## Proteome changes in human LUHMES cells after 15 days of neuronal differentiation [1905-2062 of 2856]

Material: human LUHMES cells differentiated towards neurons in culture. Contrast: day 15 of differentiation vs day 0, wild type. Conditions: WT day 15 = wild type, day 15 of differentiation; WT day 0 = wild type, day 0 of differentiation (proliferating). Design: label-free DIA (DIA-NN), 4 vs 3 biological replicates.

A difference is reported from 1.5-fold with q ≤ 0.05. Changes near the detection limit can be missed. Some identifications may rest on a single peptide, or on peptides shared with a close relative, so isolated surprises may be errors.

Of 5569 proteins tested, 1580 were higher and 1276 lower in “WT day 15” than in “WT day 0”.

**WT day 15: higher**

| gene name | protein id | description | fold change | same direction in | q |
| --- | --- | --- | --- | --- | --- |
| SLC25A12 | O75746 | Electrogenic aspartate/glutamate antiporter SLC25A12, mitochondrial | 2.3x | 4/4 | 0.0009 |
| BRAF | P15056 | Serine/threonine-protein kinase B-raf | 2.3x | 3/3 | 0.03 |
| SH2D5 | Q6ZV89 | SH2 domain-containing protein 5 | 2.3x | 3/3 | 0.02 |
| AGAP3 | Q96P47 | Arf-GAP with GTPase, ANK repeat and PH domain-containing protein 3 | 2.3x | 4/4 | 3e-05 |
| FXR2 | P51116 | RNA-binding protein FXR2 | 2.3x | 4/4 | 5e-05 |
| VPS52 | Q8N1B4 | Vacuolar protein sorting-associated protein 52 homolog | 2.3x | 4/4 | 0.005 |
| GLG1 | Q92896 | Golgi apparatus protein 1 | 2.3x | 4/4 | 7e-05 |
| PPCS | Q9HAB8 | Phosphopantothenate--cysteine ligase | 2.2x | 4/4 | 0.0008 |
| TIPRL | O75663 | TIP41-like protein | 2.2x | 4/4 | 0.0002 |
| HTT | P42858 | Huntingtin | 2.2x | 4/4 | 0.002 |
| STX6 | O43752 | Syntaxin-6 | 2.2x | 4/4 | 0.002 |
| AKT1 | P31749 | RAC-alpha serine/threonine-protein kinase | 2.2x | 4/4 | 0.002 |
| PDE2A | O00408 | cGMP-dependent 3',5'-cyclic phosphodiesterase | 2.2x | 4/4 | 0.02 |
| RAB4A | P20338 | Ras-related protein Rab-4A | 2.2x | 4/4 | 0.004 |
| GNE | Q9Y223 | Bifunctional UDP-N-acetylglucosamine 2-epimerase/N-acetylmannosamine kinase | 2.2x | 4/4 | 0.001 |
| HACD3 | Q9P035 | Very-long-chain (3R)-3-hydroxyacyl-CoA dehydratase 3 | 2.2x | 4/4 | 5e-05 |
| PLCG1 | P19174 | 1-phosphatidylinositol 4,5-bisphosphate phosphodiesterase gamma-1 | 2.2x | 4/4 | 6e-05 |
| NAXE | Q8NCW5 | NAD(P)H-hydrate epimerase | 2.2x | 4/4 | 7e-05 |
| SELENOF | O60613 | Selenoprotein F | 2.2x | 4/4 | 0.008 |
| GCA | P28676 | Grancalcin | 2.2x | 4/4 | 0.0002 |
| VAPB | O95292 | Vesicle-associated membrane protein-associated protein B/C | 2.2x | 4/4 | 0.0002 |
| EEF1A2 | Q05639 | Elongation factor 1-alpha 2 | 2.2x | 4/4 | 0.04 |
| ADO | Q96SZ5 | 2-aminoethanethiol dioxygenase | 2.2x | 4/4 | 0.0004 |
| DIP2B | Q9P265 | Disco-interacting protein 2 homolog B | 2.2x | 4/4 | 0.0006 |
| STAM | Q92783 | Signal transducing adapter molecule 1 | 2.2x | 4/4 | 0.0004 |
| BCKDHB | P21953 | 2-oxoisovalerate dehydrogenase subunit beta, mitochondrial | 2.2x | 4/4 | 7e-05 |
| HSD11B2 | P80365 | 11-beta-hydroxysteroid dehydrogenase type 2 | 2.2x | 4/4 | 0.02 |
| ZNF532 | Q9HCE3 | Zinc finger protein 532 | 2.2x | 3/3 | 0.04 |
| MAVS | Q7Z434 | Mitochondrial antiviral-signaling protein | 2.2x | 4/4 | 0.006 |
| SLAIN2 | Q9P270 | SLAIN motif-containing protein 2 | 2.2x | 4/4 | 0.03 |
| SCCPDH | Q8NBX0 | Saccharopine dehydrogenase-like oxidoreductase | 2.2x | 4/4 | 9e-05 |
| DAPK1 | P53355 | Death-associated protein kinase 1 | 2.2x | 4/4 | 0.02 |
| AKR7A2 | O43488 | Aflatoxin B1 aldehyde reductase member 2 | 2.2x | 4/4 | 7e-05 |
| PITPNA | Q00169 | Phosphatidylinositol transfer protein alpha isoform | 2.2x | 4/4 | 0.0005 |
| GPRIN3 | Q6ZVF9 | G protein-regulated inducer of neurite outgrowth 3 | 2.2x | 4/4 | 0.008 |
| SLC25A4 | P12235 | ADP/ATP translocase 1 | 2.2x | 4/4 | 0.0002 |
| WASH3P/WASH2P | C4AMC7 | Putative WAS protein family homolog 3 | 2.2x | 4/4 | 0.003 |
| EHD1 | Q9H4M9 | EH domain-containing protein 1 | 2.2x | 4/4 | 4e-05 |
| PRKAG1 | P54619 | 5'-AMP-activated protein kinase subunit gamma-1 | 2.2x | 4/4 | 0.002 |
| GOLGA3 | Q08378 | Golgin subfamily A member 3 | 2.2x | 4/4 | 0.0005 |
| ASAP1 | Q9ULH1 | Arf-GAP with SH3 domain, ANK repeat and PH domain-containing protein 1 | 2.2x | 4/4 | 0.03 |
| TBC1D9B | Q66K14 | TBC1 domain family member 9B | 2.2x | 4/4 | 0.0005 |
| ARL3 | P36405 | ADP-ribosylation factor-like protein 3 | 2.2x | 4/4 | 4e-05 |
| PCK2 | Q16822 | Phosphoenolpyruvate carboxykinase [GTP], mitochondrial | 2.2x | 3/3 | 0.04 |
| CAPNS1 | P04632 | Calpain small subunit 1 | 2.2x | 4/4 | 0.0001 |
| TOM1 | O60784 | Target of Myb1 membrane trafficking protein | 2.2x | 4/4 | 0.002 |
| SLC25A1 | P53007 | Tricarboxylate transport protein, mitochondrial | 2.2x | 4/4 | 0.003 |
| ACAA1 | P09110 | 3-ketoacyl-CoA thiolase, peroxisomal | 2.2x | 4/4 | 0.001 |
| VTI1B | Q9UEU0 | Vesicle transport through interaction with t-SNAREs homolog 1B | 2.2x | 4/4 | 0.002 |
| RAB3GAP2 | Q9H2M9 | Rab3 GTPase-activating protein non-catalytic subunit | 2.2x | 4/4 | 0.0001 |
| TUSC2 | O75896 | Tumor suppressor candidate 2 | 2.2x | 4/4 | 0.04 |
| GOLGA2 | Q08379 | Golgin subfamily A member 2 | 2.2x | 4/4 | 0.0007 |
| PGRMC1 | O00264 | Membrane-associated progesterone receptor component 1 | 2.2x | 4/4 | 0.0003 |
| MARK3 | P27448 | MAP/microtubule affinity-regulating kinase 3 | 2.2x | 4/4 | 0.005 |
| EIPR1 | Q53HC9 | EARP and GARP complex-interacting protein 1 | 2.2x | 4/4 | 0.02 |
| SMAP1 | Q8IYB5 | Stromal membrane-associated protein 1 | 2.2x | 4/4 | 0.001 |
| TAX1BP3 | O14907 | Tax1-binding protein 3 | 2.2x | 4/4 | 0.004 |
| OPA1 | O60313 | Dynamin-like GTPase OPA1, mitochondrial | 2.2x | 4/4 | 8e-05 |
| NPC1 | O15118 | NPC intracellular cholesterol transporter 1 | 2.2x | 4/4 | 0.0006 |
| ANKRD28 | O15084 | Serine/threonine-protein phosphatase 6 regulatory ankyrin repeat subunit A | 2.2x | 4/4 | 0.002 |
| GIT1 | Q9Y2X7 | ARF GTPase-activating protein GIT1 | 2.1x | 4/4 | 0.0002 |
| OGFR | Q9NZT2 | Opioid growth factor receptor | 2.1x | 4/4 | 0.0003 |
| JPT1 | Q9UK76 | Jupiter microtubule associated homolog 1 | 2.1x | 4/4 | 0.0007 |
| ARHGAP10 | A1A4S6 | Rho GTPase-activating protein 10 | 2.1x | 4/4 | 0.02 |
| ACYP1 | P07311 | Acylphosphatase-1 | 2.1x | 3/3 | 0.0007 |
| EIF4G3 | O43432 | Eukaryotic translation initiation factor 4 gamma 3 | 2.1x | 4/4 | 0.0008 |
| WDR54 | Q9H977 | WD repeat-containing protein 54 | 2.1x | 4/4 | 0.001 |
| FIBP | O43427 | Acidic fibroblast growth factor intracellular-binding protein | 2.1x | 4/4 | 0.0003 |
| ELMO2 | Q96JJ3 | Engulfment and cell motility protein 2 | 2.1x | 4/4 | 0.003 |
| UBQLN2 | Q9UHD9 | Ubiquilin-2 | 2.1x | 4/4 | 0.0007 |
| CYFIP2 | Q96F07 | Cytoplasmic FMR1-interacting protein 2 | 2.1x | 4/4 | 7e-05 |
| STK39 | Q9UEW8 | STE20/SPS1-related proline-alanine-rich protein kinase | 2.1x | 4/4 | 0.0003 |
| LSM14B | Q9BX40 | Protein LSM14 homolog B | 2.1x | 4/4 | 0.01 |
| IFT140 | Q96RY7 | Intraflagellar transport protein 140 homolog | 2.1x | 4/4 | 0.006 |
| GSTP1 | P09211 | Glutathione S-transferase P | 2.1x | 4/4 | 0.0002 |
| SEC22B | O75396 | Vesicle-trafficking protein SEC22b | 2.1x | 4/4 | 0.0002 |
| RRAGC | Q9HB90 | Ras-related GTP-binding protein C | 2.1x | 4/4 | 0.003 |
| AUH | Q13825 | Methylglutaconyl-CoA hydratase, mitochondrial | 2.1x | 4/4 | 0.0003 |
| ECH1 | Q13011 | Delta(3,5)-Delta(2,4)-dienoyl-CoA isomerase, mitochondrial | 2.1x | 4/4 | 0.0002 |

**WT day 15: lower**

| gene | protein id | description | fold change | same direction in | q |
| --- | --- | --- | --- | --- | --- |
| DCAF8 | Q5TAQ9 | DDB1- and CUL4-associated factor 8 | 2.1x | 3/3 | 0.03 |
| SEH1L | Q96EE3 | Nucleoporin SEH1 | 2.1x | 4/4 | 0.0007 |
| HSPD1 | P10809 | 60 kDa heat shock protein, mitochondrial | 2.1x | 4/4 | 2e-05 |
| ANAPC7 | Q9UJX3 | Anaphase-promoting complex subunit 7 | 2.1x | 3/3 | 0.009 |
| XPOT | O43592 | Exportin-T | 2.1x | 4/4 | 0.0002 |
| RPL24 | P83731 | Large ribosomal subunit protein eL24 | 2.1x | 4/4 | 0.0001 |
| RNASEH2A | O75792 | Ribonuclease H2 subunit A | 2.1x | 4/4 | 0.0002 |
| ANAPC1 | Q9H1A4 | Anaphase-promoting complex subunit 1 | 2.1x | 4/4 | 0.03 |
| NAA10 | P41227 | N-alpha-acetyltransferase 10 | 2.1x | 3/3 | 0.009 |
| GCFC2 | P16383 | Intron Large complex component GCFC2 | 2.1x | 2/2 | 0.01 |
| RPL31 | P62899 | Large ribosomal subunit protein eL31 | 2.1x | 4/4 | 0.0005 |
| AACS | Q86V21 | Acetoacetyl-CoA synthetase | 2.1x | 4/4 | 0.02 |
| RSU1 | Q15404 | Ras suppressor protein 1 | 2.1x | 4/4 | 0.04 |
| MRPL11 | Q9Y3B7 | Large ribosomal subunit protein uL11m | 2.1x | 3/3 | 0.0004 |
| ASF1A | Q9Y294 | Histone chaperone ASF1A | 2.1x | 4/4 | 0.008 |
| RPL7 | P18124 | Large ribosomal subunit protein uL30 | 2.1x | 4/4 | 0.0001 |
| RPL6 | Q02878 | Large ribosomal subunit protein eL6 | 2.1x | 4/4 | 2e-05 |
| MRPS23 | Q9Y3D9 | Small ribosomal subunit protein mS23 | 2.1x | 4/4 | 0.0008 |
| GFM1 | Q96RP9 | Elongation factor G, mitochondrial | 2x | 4/4 | 7e-05 |
| MRPS2 | Q9Y399 | Small ribosomal subunit protein uS2m | 2x | 4/4 | 0.0008 |
| GATAD2A | Q86YP4 | Transcriptional repressor p66-alpha | 2x | 4/4 | 0.004 |
| TMX2 | Q9Y320 | Thioredoxin-related transmembrane protein 2 | 2x | 4/4 | 0.001 |
| RPS15A | P62244 | Small ribosomal subunit protein uS8 | 2x | 4/4 | 0.0003 |
| PAICS | P22234 | Bifunctional phosphoribosylaminoimidazole carboxylase/phosphoribosylaminoimidazole succinocarboxamide synthetase | 2x | 4/4 | 4e-05 |
| ACAP2 | Q15057 | Arf-GAP with coiled-coil, ANK repeat and PH domain-containing protein 2 | 2x | 3/3 | 0.01 |
| COX15 | Q7KZN9 | Heme A synthase COX15 | 2x | 2/2 | 0.01 |
| RPS6 | P62753 | Small ribosomal subunit protein eS6 | 2x | 4/4 | 0.0002 |
| ERI1 | Q8IV48 | 3'-5' exoribonuclease 1 | 2x | 2/2 | 0.02 |
| TPM1 | P09493 | Tropomyosin alpha-1 chain | 2x | 4/4 | 0.02 |
| RPS8 | P62241 | Small ribosomal subunit protein eS8 | 2x | 4/4 | 5e-05 |
| TTBK1 | Q5TCY1 | Tau-tubulin kinase 1 | 2x | 4/4 | 0.02 |
| MRPL30 | Q8TCC3 | Large ribosomal subunit protein uL30m | 2x | 4/4 | 0.04 |
| EIF3H | O15372 | Eukaryotic translation initiation factor 3 subunit H | 2x | 4/4 | 0.001 |
| ANAPC5 | Q9UJX4 | Anaphase-promoting complex subunit 5 | 2x | 3/3 | 0.005 |
| BAG3 | O95817 | BAG family molecular chaperone regulator 3 | 2x | 3/3 | 0.004 |
| CSDE1 | O75534 | Cold shock domain-containing protein E1 | 2x | 4/4 | 0.0004 |
| ORC3 | Q9UBD5 | Origin recognition complex subunit 3 | 2x | 4/4 | 0.0006 |
| QSER1 | Q2KHR3 | Glutamine and serine-rich protein 1 | 2x | 3/3 | 0.04 |
| SLC3A2 | P08195 | Amino acid transporter heavy chain SLC3A2 | 2x | 4/4 | 5e-05 |
| MTPAP | Q9NVV4 | Poly(A) RNA polymerase, mitochondrial | 2x | 3/3 | 0.03 |
| RPS25 | P62851 | Small ribosomal subunit protein eS25 | 2x | 4/4 | 0.002 |
| SERPINH1 | P50454 | Serpin H1 | 2x | 4/4 | 0.0004 |
| ACACA | Q13085 | Acetyl-CoA carboxylase 1 | 2x | 4/4 | 9e-05 |
| MRPL12 | P52815 | Large ribosomal subunit protein bL12m | 2x | 4/4 | 0.0001 |
| SAPCD2 | Q86UD0 | Suppressor APC domain-containing protein 2 | 2x | 3/3 | 0.04 |
| PGAM5 | Q96HS1 | Serine/threonine-protein phosphatase PGAM5, mitochondrial | 2x | 4/4 | 0.0003 |
| PABPC4 | Q13310 | Polyadenylate-binding protein 4 | 2x | 4/4 | 3e-05 |
| TOMM40 | O96008 | Mitochondrial import receptor subunit TOM40 homolog | 2x | 4/4 | 0.005 |
| TIMM44 | O43615 | Mitochondrial import inner membrane translocase subunit TIM44 | 2x | 4/4 | 0.0004 |
| URM1 | Q9BTM9 | Ubiquitin-related modifier 1 | 2x | 4/4 | 0.006 |
| HPRT1 | P00492 | Hypoxanthine-guanine phosphoribosyltransferase | 2x | 4/4 | 0.0004 |
| ACLY | P53396 | ATP-citrate synthase | 2x | 4/4 | 8e-05 |
| EEF1B2 | P24534 | Elongation factor 1-beta | 2x | 4/4 | 0.0006 |
| MTA3 | Q9BTC8 | Metastasis-associated protein MTA3 | 2x | 3/3 | 0.007 |
| NUP85 | Q9BW27 | Nuclear pore complex protein Nup85 | 2x | 4/4 | 0.0002 |
| SSBP4 | Q9BWG4 | Single-stranded DNA-binding protein 4 | 2x | 3/3 | 0.02 |
| AIMP2 | Q13155 | Aminoacyl tRNA synthase complex-interacting multifunctional protein 2 | 2x | 4/4 | 0.0001 |
| ALDH1L2 | Q3SY69 | Mitochondrial 10-formyltetrahydrofolate dehydrogenase | 2x | 4/4 | 0.0009 |
| SNX17 | Q15036 | Sorting nexin-17 | 2x | 4/4 | 0.007 |
| SDF4 | Q9BRK5 | 45 kDa calcium-binding protein | 2x | 3/3 | 0.01 |
| NCAPG2 | Q86XI2 | Condensin-2 complex subunit G2 | 2x | 3/3 | 0.02 |
| HSP90AB1 | P08238 | Heat shock protein HSP 90-beta | 2x | 4/4 | 2e-05 |
| THUMPD3 | Q9BV44 | tRNA (guanine(6)-N(2))-methyltransferase THUMP3 | 2x | 4/4 | 0.0006 |
| NDUFB6 | O95139 | NADH dehydrogenase [ubiquinone] 1 beta subcomplex subunit 6 | 2x | 3/3 | 0.01 |
| CEP78 | Q5JTW2 | Centrosomal protein of 78 kDa | 2x | 2/2 | 0.05 |
| STEEP1 | Q9H5V9 | STING ER exit protein | 2x | 2/2 | 0.03 |
| MRPL45 | Q9BRJ2 | Large ribosomal subunit protein mL45 | 2x | 4/4 | 0.007 |
| FAU | P62861 | Ubiquitin-like FUBI-ribosomal protein eS30 fusion protein | 2x | 4/4 | 0.001 |
| NUFIP2 | Q7Z417 | FMR1-interacting protein NUFIP2 | 2x | 4/4 | 0.001 |
| QTRT2 | Q9H974 | Queuine tRNA-ribosyltransferase accessory subunit 2 | 2x | 4/4 | 0.0006 |
| NFYC | Q13952 | Nuclear transcription factor Y subunit gamma | 2x | 4/4 | 0.0002 |
| TTC4 | O95801 | Tetratricopeptide repeat protein 4 | 2x | 3/3 | 0.01 |
| RPL28 | P46779 | Large ribosomal subunit protein eL28 | 2x | 4/4 | 0.0002 |
| GSPT2 | Q8IYD1 | Eukaryotic peptide chain release factor GTP-binding subunit ERF3B | 2x | 4/4 | 0.003 |
| GLRX3 | O76003 | Glutaredoxin-3 | 2x | 4/4 | 0.0008 |
| CHERP | Q8IWX8 | Calcium homeostasis endoplasmic reticulum protein | 2x | 4/4 | 0.001 |
| RPS24 | P62847 | Small ribosomal subunit protein eS24 | 2x | 4/4 | 0.02 |
| TRMT61A | Q96FX7 | tRNA (adenine(58)-N(1))-methyltransferase catalytic subunit TRMT61A | 2x | 4/4 | 0.02 |
| PTRH1 | Q86Y79 | Peptidyl-tRNA hydrolase | 2x | 3/3 | 0.01 |